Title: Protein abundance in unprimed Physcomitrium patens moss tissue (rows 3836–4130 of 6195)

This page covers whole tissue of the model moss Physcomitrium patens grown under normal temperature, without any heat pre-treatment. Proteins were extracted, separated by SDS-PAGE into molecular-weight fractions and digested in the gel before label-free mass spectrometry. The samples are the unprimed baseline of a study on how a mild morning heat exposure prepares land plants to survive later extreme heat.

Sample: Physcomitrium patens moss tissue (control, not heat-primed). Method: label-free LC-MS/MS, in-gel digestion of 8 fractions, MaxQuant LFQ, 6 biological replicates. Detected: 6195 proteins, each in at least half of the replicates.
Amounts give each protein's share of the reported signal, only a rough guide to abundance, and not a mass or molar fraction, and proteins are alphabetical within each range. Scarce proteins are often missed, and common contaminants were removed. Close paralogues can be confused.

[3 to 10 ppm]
Gene	Name	Organism
ARP1503	Actin-related protein ARP7	Physcomitrium patens
CK1a1	Uncharacterized protein	Physcomitrella patens
cslD1	Cellulose synthase-like D1, glycosyltransferase family 2 protein	Physcomitrium patens
GLP5	GLP5 GID1-like protein	Physcomitrium patens
HAG1502	RNA polymerase II elongator complex, subunit ELP3/histone acetyltransferase	Physcomitrella patens
HDT1502	HD2 type histone deacetylase	Physcomitrella patens
hxk8	Phosphotransferase	Physcomitrium patens
LAL1	LAL1 AtLAF1/3-like protein	Physcomitrella patens
LIP1	Lipoyl synthase, mitochondrial	Physcomitrium patens
nad4	NADH-ubiquinone oxidoreductase chain 4	Physcomitrium patens
PHOTB2	PHOTB2 phototropin B2 blue light photoreceptor	Physcomitrium patens
PHYPADRAFT_101807	Predicted protein	Physcomitrium patens
PHYPADRAFT_105063	Prohibitin	Physcomitrium patens
PHYPADRAFT_106477	Serine/threonine-protein phosphatase 5	Physcomitrium patens
PHYPADRAFT_107159	Predicted protein	Physcomitrella patens
PHYPADRAFT_107232	Predicted protein	Physcomitrella patens
PHYPADRAFT_107536	Cullin-1	Physcomitrium patens
PHYPADRAFT_108547	Polyadenylate-binding protein	Physcomitrium patens
PHYPADRAFT_110138	HTH cro/C1-type domain-containing protein	Physcomitrium patens
PHYPADRAFT_110150	Mitochondrial carrier protein	Physcomitrium patens
PHYPADRAFT_110692	Predicted protein	Physcomitrella patens
PHYPADRAFT_110752	Uncharacterized protein	Physcomitrella patens
PHYPADRAFT_113718	D-tyrosyl-tRNA(Tyr) deacylase	Physcomitrella patens
PHYPADRAFT_113981	Predicted protein	Physcomitrella patens
PHYPADRAFT_114643	Predicted protein	Physcomitrella patens
PHYPADRAFT_114968	Predicted protein	Physcomitrella patens
PHYPADRAFT_115268	Predicted protein	Physcomitrella patens
PHYPADRAFT_115642	Predicted protein	Physcomitrella patens
PHYPADRAFT_116967	Predicted protein	Physcomitrella patens
PHYPADRAFT_117446	Predicted protein	Physcomitrella patens
PHYPADRAFT_117597	Predicted protein	Physcomitrella patens
PHYPADRAFT_118265	Predicted protein	Physcomitrella patens
PHYPADRAFT_119986	Predicted protein	Physcomitrella patens
PHYPADRAFT_120560	Predicted protein	Physcomitrella patens
PHYPADRAFT_12072	Predicted protein	Physcomitrella patens
PHYPADRAFT_121763	Imidazoleglycerol-phosphate dehydratase	Physcomitrella patens
PHYPADRAFT_121857	Predicted protein	Physcomitrella patens
PHYPADRAFT_122102	Predicted protein	Physcomitrella patens
PHYPADRAFT_122530	Malate synthase	Physcomitrella patens
PHYPADRAFT_122538	Predicted protein	Physcomitrella patens
PHYPADRAFT_123056	Uncharacterized protein	Physcomitrium patens
PHYPADRAFT_123127	Predicted protein	Physcomitrella patens
PHYPADRAFT_124350	Predicted protein	Physcomitrella patens
PHYPADRAFT_125061	Predicted protein	Physcomitrella patens
PHYPADRAFT_125955	Predicted protein	Physcomitrella patens
PHYPADRAFT_127570	Predicted protein	Physcomitrella patens
PHYPADRAFT_128149	Predicted protein	Physcomitrella patens
PHYPADRAFT_128555	Predicted protein	Physcomitrella patens
PHYPADRAFT_128635	Predicted protein	Physcomitrella patens
PHYPADRAFT_128783	Predicted protein	Physcomitrella patens
PHYPADRAFT_130097	Deoxyhypusine hydroxylase	Physcomitrella patens
PHYPADRAFT_131187	Mitogen-activated protein kinase	Physcomitrella patens
PHYPADRAFT_131891	Predicted protein	Physcomitrella patens
PHYPADRAFT_132070	Predicted protein	Physcomitrella patens
PHYPADRAFT_132172	Predicted protein	Physcomitrella patens
PHYPADRAFT_132296	Predicted protein	Physcomitrella patens
PHYPADRAFT_132978	Elongation factor G, mitochondrial	Physcomitrium patens
PHYPADRAFT_133026	Predicted protein	Physcomitrella patens
PHYPADRAFT_134109	Predicted protein	Physcomitrella patens
PHYPADRAFT_134760	Glycerol-3-phosphate dehydrogenase	Physcomitrella patens
PHYPADRAFT_135388	Predicted protein	Physcomitrella patens
PHYPADRAFT_135403	Predicted protein	Physcomitrella patens
PHYPADRAFT_136026	Proteasome assembly chaperone 2	Physcomitrella patens
PHYPADRAFT_136592	Predicted protein	Physcomitrella patens
PHYPADRAFT_136811	Predicted protein	Physcomitrella patens
PHYPADRAFT_136867	Predicted protein	Physcomitrella patens
PHYPADRAFT_137573	Predicted protein	Physcomitrella patens
PHYPADRAFT_138668	Predicted protein	Physcomitrella patens
PHYPADRAFT_138756	Pectinesterase	Physcomitrella patens
PHYPADRAFT_13957	Predicted protein	Physcomitrella patens
PHYPADRAFT_139731	Predicted protein	Physcomitrella patens
PHYPADRAFT_139879	Predicted protein	Physcomitrella patens
PHYPADRAFT_140119	Predicted protein	Physcomitrella patens
PHYPADRAFT_140797	Predicted protein	Physcomitrella patens
PHYPADRAFT_140952	Predicted protein	Physcomitrella patens
PHYPADRAFT_141753	Predicted protein	Physcomitrella patens
PHYPADRAFT_142116	Predicted protein	Physcomitrella patens
PHYPADRAFT_143981	Predicted protein	Physcomitrella patens
PHYPADRAFT_144213	Cysteine proteinase inhibitor	Physcomitrella patens
PHYPADRAFT_144666	Predicted protein	Physcomitrella patens
PHYPADRAFT_145366	Predicted protein	Physcomitrella patens
PHYPADRAFT_145451	Alkaline/neutral invertase	Physcomitrium patens
PHYPADRAFT_145532	Predicted protein	Physcomitrella patens
PHYPADRAFT_147234	Predicted protein	Physcomitrella patens
PHYPADRAFT_147462	Predicted protein	Physcomitrella patens
PHYPADRAFT_147994	Predicted protein	Physcomitrella patens
PHYPADRAFT_148914	Aspartokinase	Physcomitrella patens
PHYPADRAFT_149332	Predicted protein	Physcomitrella patens
PHYPADRAFT_149955	Predicted protein	Physcomitrella patens
PHYPADRAFT_150212	Predicted protein	Physcomitrella patens
PHYPADRAFT_150235	Predicted protein	Physcomitrella patens
PHYPADRAFT_150522	Predicted protein	Physcomitrella patens
PHYPADRAFT_150825	Predicted protein	Physcomitrella patens
PHYPADRAFT_151019	Predicted protein	Physcomitrella patens
PHYPADRAFT_151326	Predicted protein	Physcomitrella patens
PHYPADRAFT_151332	Predicted protein	Physcomitrella patens
PHYPADRAFT_151814	Predicted protein	Physcomitrella patens
PHYPADRAFT_153203	Predicted protein	Physcomitrella patens
PHYPADRAFT_158970	Predicted protein	Physcomitrella patens
PHYPADRAFT_158993	Predicted protein	Physcomitrella patens
PHYPADRAFT_159585	Uncharacterized protein	Physcomitrium patens
PHYPADRAFT_159798	Predicted protein	Physcomitrella patens
PHYPADRAFT_160309	Predicted protein	Physcomitrella patens
PHYPADRAFT_160376	Predicted protein	Physcomitrella patens
PHYPADRAFT_160856	Predicted protein	Physcomitrella patens
PHYPADRAFT_161176	FHA domain-containing protein	Physcomitrium patens
PHYPADRAFT_161361	Uncharacterized protein	Physcomitrium patens
PHYPADRAFT_161521	Predicted protein	Physcomitrella patens
PHYPADRAFT_161717	Predicted protein	Physcomitrella patens
PHYPADRAFT_161804	Exocyst subunit Exo70 family protein	Physcomitrium patens
PHYPADRAFT_161836	Predicted protein	Physcomitrella patens
PHYPADRAFT_162108	Predicted protein	Physcomitrella patens
PHYPADRAFT_162121	Predicted protein	Physcomitrella patens
PHYPADRAFT_162136	Predicted protein	Physcomitrella patens
PHYPADRAFT_162318	Predicted protein	Physcomitrella patens
PHYPADRAFT_162333	Predicted protein	Physcomitrella patens
PHYPADRAFT_162649	Predicted protein	Physcomitrella patens
PHYPADRAFT_162826	Predicted protein	Physcomitrella patens
PHYPADRAFT_163179	Uncharacterized protein	Physcomitrium patens
PHYPADRAFT_163350	T6SS Phospholipase effector Tle1-like catalytic domain-containing protein	Physcomitrium patens
PHYPADRAFT_163466	Predicted protein	Physcomitrella patens
PHYPADRAFT_163506	Predicted protein	Physcomitrella patens
PHYPADRAFT_163520	Predicted protein	Physcomitrella patens
PHYPADRAFT_163779	non-specific serine/threonine protein kinase	Physcomitrium patens
PHYPADRAFT_163854	Predicted protein	Physcomitrella patens
PHYPADRAFT_163990	biotin synthase	Physcomitrium patens
PHYPADRAFT_164018	Thioesterase domain-containing protein	Physcomitrium patens
PHYPADRAFT_164697	Predicted protein	Physcomitrella patens
PHYPADRAFT_164713	LysM domain-containing protein	Physcomitrium patens
PHYPADRAFT_164747	Predicted protein	Physcomitrella patens
PHYPADRAFT_165548	SMP-30/Gluconolactonase/LRE-like region domain-containing protein	Physcomitrium patens
PHYPADRAFT_165621	Predicted protein	Physcomitrella patens
PHYPADRAFT_166459	RRM domain-containing protein	Physcomitrium patens
PHYPADRAFT_166483	Steroid 5-alpha-reductase DET2	Physcomitrium patens
PHYPADRAFT_167011	Predicted protein	Physcomitrella patens
PHYPADRAFT_167139	Proteasome subunit beta type	Physcomitrium patens
PHYPADRAFT_167646	Predicted protein	Physcomitrella patens
PHYPADRAFT_167911	Pirin N-terminal domain-containing protein	Physcomitrium patens
PHYPADRAFT_168393	Predicted protein	Physcomitrella patens
PHYPADRAFT_168736	FAD-binding PCMH-type domain-containing protein	Physcomitrium patens
PHYPADRAFT_168793	Amino acid transporter transmembrane domain-containing protein	Physcomitrium patens
PHYPADRAFT_169380	WD repeat-containing protein 75 second beta-propeller domain-containing protein	Physcomitrium patens
PHYPADRAFT_169389	Small-subunit processome Utp21 domain-containing protein	Physcomitrium patens
PHYPADRAFT_169406	Predicted protein	Physcomitrella patens
PHYPADRAFT_169411	Predicted protein	Physcomitrella patens
PHYPADRAFT_169610	Predicted protein	Physcomitrella patens
PHYPADRAFT_169848	Predicted protein	Physcomitrella patens
PHYPADRAFT_169935	Uracil-DNA glycosylase-like domain-containing protein	Physcomitrium patens
PHYPADRAFT_169946	Predicted protein	Physcomitrella patens
PHYPADRAFT_170447	Predicted protein	Physcomitrella patens
PHYPADRAFT_170472	Predicted protein	Physcomitrella patens
PHYPADRAFT_170787	Predicted protein	Physcomitrella patens
PHYPADRAFT_170788	Predicted protein	Physcomitrella patens
PHYPADRAFT_171471	Ribosome biogenesis protein WDR12 homolog	Physcomitrium patens
PHYPADRAFT_171645	peptide-methionine (S)-S-oxide reductase	Physcomitrium patens
PHYPADRAFT_171881	Predicted protein	Physcomitrella patens
PHYPADRAFT_17202	Predicted protein	Physcomitrella patens
PHYPADRAFT_172683	TraB domain-containing protein	Physcomitrium patens
PHYPADRAFT_172706	Inorganic phosphate transporter	Physcomitrium patens
PHYPADRAFT_172799	CHCH domain-containing protein	Physcomitrium patens
PHYPADRAFT_172857	Predicted protein	Physcomitrella patens
PHYPADRAFT_173321	Predicted protein	Physcomitrella patens
PHYPADRAFT_17333	Predicted protein	Physcomitrella patens
PHYPADRAFT_174209	Predicted protein	Physcomitrella patens
PHYPADRAFT_175047	Beta-galactosidase	Physcomitrella patens
PHYPADRAFT_175154	Predicted protein	Physcomitrella patens
PHYPADRAFT_175736	Predicted protein	Physcomitrella patens
PHYPADRAFT_176915	Ribosomal RNA-processing protein 43	Physcomitrium patens
PHYPADRAFT_178048	PLAC8 family protein	Physcomitrium patens
PHYPADRAFT_179168	Predicted protein	Physcomitrella patens
PHYPADRAFT_17976	Predicted protein	Physcomitrella patens
PHYPADRAFT_18125	Predicted protein	Physcomitrella patens
PHYPADRAFT_181789	SNF7 family protein	Physcomitrium patens
PHYPADRAFT_182487	Superkiller viralicidic activity 2-like 2	Physcomitrium patens
PHYPADRAFT_182770	Uncharacterized protein	Physcomitrella patens
PHYPADRAFT_182948	Predicted protein	Physcomitrella patens
PHYPADRAFT_183347	Predicted protein	Physcomitrella patens
PHYPADRAFT_183414	Predicted protein	Physcomitrella patens
PHYPADRAFT_183420	Predicted protein	Physcomitrella patens
PHYPADRAFT_184012	Predicted protein	Physcomitrella patens
PHYPADRAFT_185181	Predicted protein	Physcomitrella patens
PHYPADRAFT_185330	Peptidase M48 domain-containing protein	Physcomitrium patens
PHYPADRAFT_186735	Magnesium-protoporphyrin IX monomethyl ester [oxidative] cyclase, chloroplast	Physcomitrium patens
PHYPADRAFT_187389	Predicted protein	Physcomitrella patens
PHYPADRAFT_187878	Predicted protein	Physcomitrella patens
PHYPADRAFT_188366	Vacuolar protein sorting-associated protein 51 homolog	Physcomitrium patens
PHYPADRAFT_188520	Predicted protein	Physcomitrella patens
PHYPADRAFT_189047	Predicted protein	Physcomitrella patens
PHYPADRAFT_189097	Uncharacterized protein	Physcomitrium patens
PHYPADRAFT_189639	Glutamine amidotransferase domain-containing protein	Physcomitrium patens
PHYPADRAFT_189702	Phospholipid-transporting ATPase	Physcomitrium patens
PHYPADRAFT_190331	ZIP family transporter	Physcomitrium patens
PHYPADRAFT_190505	26S proteasome regulatory subunit 6B homolog	Physcomitrium patens
PHYPADRAFT_190580	4-(cytidine 5'-diphospho)-2-C-methyl-D-erythritol kinase	Physcomitrium patens
PHYPADRAFT_191486	Predicted protein	Physcomitrella patens
PHYPADRAFT_191923	Predicted protein	Physcomitrella patens
PHYPADRAFT_192949	Exoribonuclease phosphorolytic domain-containing protein	Physcomitrium patens
PHYPADRAFT_193001	EF-hand domain-containing protein	Physcomitrium patens
PHYPADRAFT_193556	Predicted protein	Physcomitrella patens
PHYPADRAFT_193584	Predicted protein	Physcomitrella patens
PHYPADRAFT_193902	Mitogen-activated protein kinase	Physcomitrium patens
PHYPADRAFT_194205	Predicted protein	Physcomitrella patens
PHYPADRAFT_194582	HORMA domain-containing protein	Physcomitrium patens
PHYPADRAFT_195210	GPN-loop GTPase 3	Physcomitrium patens
PHYPADRAFT_195222	Anaphase-promoting complex subunit 4 WD40 domain-containing protein	Physcomitrium patens
PHYPADRAFT_195535	Sulfhydryl oxidase	Physcomitrella patens
PHYPADRAFT_195710	RCC1-like domain-containing protein	Physcomitrium patens
PHYPADRAFT_196204	Predicted protein	Physcomitrella patens
PHYPADRAFT_196479	Predicted protein	Physcomitrella patens
PHYPADRAFT_197469	AB hydrolase-1 domain-containing protein	Physcomitrium patens
PHYPADRAFT_197574	Flowering-promoting factor 1-like protein 3	Physcomitrium patens
PHYPADRAFT_197754	Predicted protein	Physcomitrella patens
PHYPADRAFT_198118	Predicted protein	Physcomitrella patens
PHYPADRAFT_199305	Predicted protein	Physcomitrella patens
PHYPADRAFT_199981	Predicted protein	Physcomitrella patens
PHYPADRAFT_200384	dynamin GTPase	Physcomitrium patens
PHYPADRAFT_200442	EF-hand domain-containing protein	Physcomitrium patens
PHYPADRAFT_202266	Molybdate-anion transporter	Physcomitrium patens
PHYPADRAFT_202545	FHA domain-containing protein	Physcomitrium patens
PHYPADRAFT_203056	3-hydroxyisobutyryl-CoA hydrolase	Physcomitrium patens
PHYPADRAFT_203246	Predicted protein	Physcomitrella patens
PHYPADRAFT_203525	Predicted protein	Physcomitrella patens
PHYPADRAFT_204053	Molybdate-anion transporter	Physcomitrium patens
PHYPADRAFT_205967	Phospholipid-transporting ATPase	Physcomitrella patens
PHYPADRAFT_205982	Protein-L-isoaspartate O-methyltransferase	Physcomitrium patens
PHYPADRAFT_206381	Terpene cyclase/mutase family member	Physcomitrium patens
PHYPADRAFT_206384	Protein ROOT HAIR DEFECTIVE 3 homolog	Physcomitrium patens
PHYPADRAFT_208036	Methyltransferase	Physcomitrium patens
PHYPADRAFT_209102	Glucose-6-phosphate 1-dehydrogenase	Physcomitrium patens
PHYPADRAFT_209911	Succinate--CoA ligase [ADP-forming] subunit alpha, mitochondrial	Physcomitrium patens
PHYPADRAFT_210965	Sucrose-phosphate synthase	Physcomitrium patens
PHYPADRAFT_212872	CBS domain-containing protein	Physcomitrium patens
PHYPADRAFT_213060	Predicted protein	Physcomitrella patens
PHYPADRAFT_213398	Predicted protein	Physcomitrella patens
PHYPADRAFT_213687	Predicted protein	Physcomitrella patens
PHYPADRAFT_215304	Predicted protein	Physcomitrella patens
PHYPADRAFT_215382	Predicted protein	Physcomitrella patens
PHYPADRAFT_21690	Predicted protein	Physcomitrella patens
PHYPADRAFT_217391	Aldose 1-epimerase	Physcomitrium patens
PHYPADRAFT_220468	Predicted protein	Physcomitrella patens
PHYPADRAFT_221029	Macro domain-containing protein	Physcomitrium patens
PHYPADRAFT_221835	SGNH hydrolase-type esterase domain-containing protein	Physcomitrium patens
PHYPADRAFT_222128	Predicted protein	Physcomitrella patens
PHYPADRAFT_222485	Purple acid phosphatase	Physcomitrium patens
PHYPADRAFT_230163	Predicted protein	Physcomitrella patens
PHYPADRAFT_230293	Predicted protein	Physcomitrella patens
PHYPADRAFT_230402	Cysteine synthase	Physcomitrella patens
PHYPADRAFT_231288	Predicted protein	Physcomitrella patens
PHYPADRAFT_231764	Predicted protein	Physcomitrella patens
PHYPADRAFT_232072	Predicted protein	Physcomitrella patens
PHYPADRAFT_232175	BAG domain-containing protein	Physcomitrium patens
PHYPADRAFT_233183	Predicted protein	Physcomitrella patens
PHYPADRAFT_233508	Uncharacterized protein	Physcomitrium patens
PHYPADRAFT_233973	Caltractin	Physcomitrium patens
PHYPADRAFT_234332	Transglycosylase SLT domain-containing protein	Physcomitrium patens
PHYPADRAFT_26038	Predicted protein	Physcomitrella patens
PHYPADRAFT_27940	Predicted protein	Physcomitrella patens
PHYPADRAFT_28366	Predicted protein	Physcomitrella patens
PHYPADRAFT_31719	Predicted protein	Physcomitrella patens
PHYPADRAFT_4158	Predicted protein	Physcomitrella patens
PHYPADRAFT_4514	Predicted protein	Physcomitrella patens
PHYPADRAFT_45688	THH1/TOM1/TOM3 domain-containing protein	Physcomitrium patens
PHYPADRAFT_47163	Predicted protein	Physcomitrella patens
PHYPADRAFT_4792	Predicted protein	Physcomitrella patens
PHYPADRAFT_5363	Predicted protein	Physcomitrella patens
PHYPADRAFT_63780	SMP-30/Gluconolactonase/LRE-like region domain-containing protein	Physcomitrium patens
PHYPADRAFT_70117	Predicted protein	Physcomitrella patens
PHYPADRAFT_71055	Predicted protein	Physcomitrella patens
PHYPADRAFT_77678	Predicted protein	Physcomitrella patens
PHYPADRAFT_80254	Peroxisomal biogenesis factor 11	Physcomitrium patens
PHYPADRAFT_82453	Predicted protein	Physcomitrella patens
PHYPADRAFT_82851	Predicted protein	Physcomitrella patens
PHYPADRAFT_83783	Predicted protein	Physcomitrella patens
PHYPADRAFT_85118	Predicted protein	Physcomitrella patens
PHYPADRAFT_85491	Predicted protein	Physcomitrella patens
PHYPADRAFT_85525	Predicted protein	Physcomitrella patens
PHYPADRAFT_86576	Protein phosphatase 1 regulatory subunit 7	Physcomitrium patens
PHYPADRAFT_8686	Predicted protein	Physcomitrella patens
PHYPADRAFT_87393	Predicted protein	Physcomitrella patens
PHYPADRAFT_88353	Predicted protein	Physcomitrella patens
PHYPADRAFT_91651	Predicted protein	Physcomitrella patens
PHYPADRAFT_91882	Predicted protein	Physcomitrella patens
PHYPADRAFT_92843	Predicted protein	Physcomitrella patens
PHYPADRAFT_97751	Methyltransferase domain-containing protein	Physcomitrium patens
ppabcf6	ATP-binding cassette transporter, subfamily F, member 6 protein PpABCF6	Physcomitrella patens
ppabcg1	ATP-binding cassette transporter, subfamily G, member 1, group WBC protein PpABCG1	Physcomitrella patens
ppabcg27	ATP-binding cassette transporter, subfamily G, member 27, group PDR protein PpABCG27	Physcomitrella patens
ppabci4	ATP-binding cassette transporter, subfamily I, member 4, ABC component protein PpABCI4	Physcomitrium patens
rpl6	Ribosomal protein L6	Physcomitrium patens
rpoA	DNA-directed RNA polymerase subunit alpha, chloroplastic	Physcomitrium patens
SNT1502	Putative histone deacetylase complex, SIN3 component	Physcomitrella patens
SYP6A2	Qc-SNARE, SYP6/Tlg1p/Syntaxin 6 family	Physcomitrella patens
TUBG1	Tubulin gamma chain	Physcomitrium patens
TYN11	Tomosyn-like protein	Physcomitrella patens
VAMP72B2	R-SNARE, VAMP72-family	Physcomitrium patens